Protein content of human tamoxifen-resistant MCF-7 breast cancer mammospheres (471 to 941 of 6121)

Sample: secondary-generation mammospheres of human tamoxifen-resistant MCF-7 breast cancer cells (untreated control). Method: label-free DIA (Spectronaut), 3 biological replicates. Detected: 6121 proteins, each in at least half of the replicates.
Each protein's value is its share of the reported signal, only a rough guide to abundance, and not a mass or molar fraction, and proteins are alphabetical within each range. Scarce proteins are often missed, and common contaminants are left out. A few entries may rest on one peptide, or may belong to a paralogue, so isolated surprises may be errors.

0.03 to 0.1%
  AACS
  ACTN4
  ADI1
  AK3
  ANP32A
  ANXA11
  AP2A1
  AP3B1
  ARF6
  ATP5IF1
  ATP5PF
  B3GNT2
  BCAM
  BLVRA
  BRI3BP
  BZW1
  CAP1
  CAT
  CBR3
  CCDC6
  CDH1
  CKAP5
  CKMT1A
  CLIC4
  CNIH4
  CORO1A
  COTL1
  CPSF6
  CZIB
  DARS1
  DECR1
  DYNC1LI1
  ECH1
  ECI1
  EDF1
  EIF5B
  EMC6
  EPCAM
  ERO1A
  FAF2
  FSCN1
  FUBP3
  GFM1
  GHITM
  GLOD4
  GORASP2
  GRB2
  GSPT2
  GSR
  HEXB
  HINT1
  HMCN2
  HNRNPDL
  HNRNPH2
  HNRNPH3
  HSDL2
  IER3IP1
  KHDRBS1
  LETM1
  LGALS3
  LRRC47
  LSM3
  MAGED2
  MAIP1
  MAL2
  MANF
  MAPK1
  MT-CO2
  MTCH2
  NCAM2
  NCBP2
  NMD3
  NOL3
  NSF
  NSUN2
  NUMA1
  NUP210
  PC
  PFDN5
  PGM2
  PIAS4
  PLP2
  PMVK
  PODXL
  PPAT
  PPIF
  PRPF8
  PSMB2
  PSMC5
  PSPC1
  PYGB
  RAB11B
  RAB11FIP1
  RAC1
  RBBP4
  RCN1
  RPL37
  RSL1D1
  RTN4
  RTRAF
  RUVBL1
  SBDS
  SCO1
  SCP2
  SEC61A1
  SELENOT
  SF3A3
  SLC1A5
  SLC25A13
  SLC35B2
  SNRNP200
  SORT1
  SPCS3
  SPR
  SRP68
  SRRM2
  SULT2B1
  SUMO2
  SYAP1
  TALDO1
  TCEAL4
  TDRKH
  TLN1
  TM9SF2
  TMPO
  TRMT112
  TRO
  TSFM
  UBA6
  UBE2K
  UFD1
  VAPB
  VBP1
  YWHAQ

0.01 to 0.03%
  ABAT
  ACAA2
  ACBD3
  ACO1
  ACOT13
  ACTL6A
  ADISSP
  AHCYL1
  AIMP2
  ALKBH4
  API5
  ARFIP1
  ARL6IP5
  ARL8A
  ARPC1B
  ARPC5L
  ATP5MJ
  ATP5MK
  ATP6V1E1
  BAG3
  BAZ1B
  BRIX1
  BROX
  BTF3
  CAPN5
  CBS
  CBX5
  CCDC124
  CCDC47
  CCDC86
  CD2BP2
  CDC5L
  CHCHD2
  CHCHD6
  CHMP1B
  CIAO1
  CIRBP
  CLINT1
  CMC1
  CNPY3
  COA3
  COL20A1
  COMMD1
  COPG2
  COPS6
  CRABP1
  CRKL
  CRYZ
  CSK
  CTPS2
  CTSA
  CUL3
  CYB5A
  DAZAP1
  DDOST
  DDX23
  DDX24
  DDX42
  DNAJA3
  DNAJC8
  DNAJC9
  DNLZ
  DNM2
  DSTN
  DTYMK
  EBNA1BP2
  EBP
  EEA1
  EFTUD2
  EHD4
  EIF2S3
  EIF3D
  EIF3H
  EIF3J
  ELOC
  EML2
  ENOPH1
  ENY2
  FAH
  FAHD1
  FAM98B
  FHOD1
  FTSJ3
  FUCA2
  GAA
  GALK1
  GALNT6
  GDPD3
  GET4
  GFUS
  GMDS
  GMFB
  GNAI3
  GNAS
  GNPDA1
  GPR162
  H1-0
  H2AC21
  HAT1
  HDAC2
  HDHD5
  HEBP2
  HERC2
  HGH1
  HINT2
  HNRNPA0
  HPS6
  HSD17B10
  HSP90AA4P
  HSPA2
  HSPA8
  HUWE1
  IPO9
  ISOC1
  IST1
  JTB
  KHSRP
  KIF5B
  KTN1
  KYNU
  LMNA
  LRPAP1
  MACROD1
  MAGI3
  MAP7
  MAVS
  MBOAT7
  MBTPS2
  MCTS1
  MGMT
  MKKS
  MRI1
  MRPL22
  MRPL47
  MRPS2
  MRPS31
  MRPS34
  MRTO4
  MSH2
  MSTO1
  MTA2
  MTREX
  MVD
  MYCBP2
  MYDGF
  MYH14
  NAA15
  NAA35
  NAT10
  NCAPD2
  NCBP1
  NCKAP1
  NDUFA2
  NDUFA4
  NDUFA8
  NDUFB4
  NDUFB5
  NDUFB7
  NDUFV2
  NENF
  NFU1
  NIT2
  NOLC1
  NPEPPS
  NPLOC4
  NTMT1
  NUDCD1
  NUP107
  PADI2
  PANK4
  PARD6B
  PARP1
  PAXX
  PCNP
  PCYOX1
  PDF
  PDHB
  PDIA4
  PDIA5
  PELP1
  PFDN1
  PGRMC2
  PHF5A
  PHPT1
  PIR
  PITPNB
  PLBD2
  PLCG1
  PLEKHF2
  PLIN3
  PLS3
  PLXNB2
  PMPCA
  PNN
  PNPT1
  POLE3
  POTEJ
  PPCS
  PPID
  PPP1CB
  PPP1R14B
  PPP4C
  PPP6C
  PRMT1
  PRPF3
  PRPF40A
  PRPF6
  PRXL2A
  PSMD7
  PSMD8
  PSMD9
  PSMG1
  PSPH
  PTCD3
  PTRH2
  PTRHD1
  PXMP4
  QPRT
  RAB13
  RAB25
  RAB35
  RAB3D
  RAB5A
  RAB6A
  RABIF
  RBM12
  RBM14
  RBM25
  RBM3
  RFC2
  RHEB
  RIN1
  RPL26L1
  RPL31
  RPS15A
  RPS6KA4
  RRM1
  RRP1
  RRP12
  S100A10
  SAFB
  SAMM50
  SCAMP3
  SDHD
  SEC23A
  SEC23B
  SEC23IP
  SERPINB1
  SF3A1
  SF3B5
  SGPL1
  SGTA
  SH3GLB2
  SLC12A2
  SLC27A3
  SLC38A1
  SLC7A5
  SLIRP
  SMARCA5
  SMC2
  SMC3
  SMU1
  SMURF1
  SNRPD2
  SNRPF
  SNX2
  SNX3
  SNX6
  SOX13
  SPPL2B
  SPRYD4
  SPTAN1
  SPTBN2
  SRI
  SRP72
  SRPRA
  SRPRB
  SRSF5
  SSBP1
  SSH3
  STK26
  STRAP
  SUGT1
  SUPT16H
  SURF4
  SYS1
  TAF9B
  TBL2
  TEAD3
  TFAM
  THUMPD1
  TIMM10
  TIMM8A
  TIPRL
  TK1
  TKFC
  TM9SF4
  TMED10
  TMEM208
  TMEM43
  TMEM97
  TMX2
  TOMM20
  TOMM34
  TOMM6
  TPR
  TRIM33
  TRMT10C
  TSNAXIP1
  TSPAN13
  TUBA1C
  TYMS
  U2SURP
  UBE2A
  UBE2D2
  UBFD1
  UBL5
  UBQLN1
  UBTF
  UFL1
  UFM1
  UGGT1
  UMPS
  UPF1
  UQCRB
  UQCRFS1
  USO1
  USP10
  USP14
  USP8
  VKORC1
  VPS13C
  VPS26A
  VTA1
  WDR77
  ZBTB10
  ZMPSTE24